Equus caballus Fibronectin (FN1) [Q28377]

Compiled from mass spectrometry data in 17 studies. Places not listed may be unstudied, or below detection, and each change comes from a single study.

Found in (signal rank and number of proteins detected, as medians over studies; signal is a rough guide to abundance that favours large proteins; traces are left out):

  myofibroblasts [#4 of 3200 (1 study)]
  synovial fluid [#4 of 420 (2 studies, 2 to 7)]
  articular cartilage [#16 of 3000 (1 study)]
  dental pulp [#9 of 880 (1 study)]
  deep digital flexor tendon [#22 of 3900 (1 study)]
  superficial digital flexor tendon [#26 of 4600 (1 study)]
  yolk sac fluid [#24 of 660 (1 study)]
  common digital extensor tendon [#83 of 3800 (1 study)]
  conceptus [#37 of 730 (1 study)]
  blood plasma [#22 of 110 (2 studies, 15 to 28)]
  uterine fluid [#78 of 360 (1 study)]
  peritoneal fluid [#50 of 100 (1 study)]
  right ventricle [#1100 of 4600 (1 study)]
  right atrium [#1300 of 3900 (2 studies, 990 to 1700)]
  left ventricle [#1400 of 4500 (1 study)]
  left atrium [#1300 of 3100 (3 studies, 880 to 1500)]
  endometrium [#1100 of 2000 (1 study)]

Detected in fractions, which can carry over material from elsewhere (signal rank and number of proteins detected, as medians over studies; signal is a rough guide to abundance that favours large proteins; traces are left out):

  myofibroblasts, culture medium [#1 of 610 (1 study)]
  co-culture, culture medium [#1 of 600 (1 study)]
  endometrial mesenchymal stem cells, culture medium [#1 of 230 (1 study)]
  synovial fluid, depleted of abundant proteins [#3 of 280 (1 study)]
  blood plasma, depleted of abundant proteins [#14 of 930 (1 study)]
  superficial digital flexor tendon, interfascicular matrix [#45 of 370 (1 study)]
  uterine fluid, extracellular vesicles [#140 of 950 (1 study)]

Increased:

  1-2 years vs 3-6 months [laser-captured tendon fascicles from the superficial digital flexor tendon of horses]: 5.5-fold (n=4)

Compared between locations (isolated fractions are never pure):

  deep digital flexor tendon vs common digital extensor tendon [Equus caballus]: 6-fold higher (n=19)
  superficial digital flexor tendon vs common digital extensor tendon [Equus caballus]: 5-fold higher (n=19)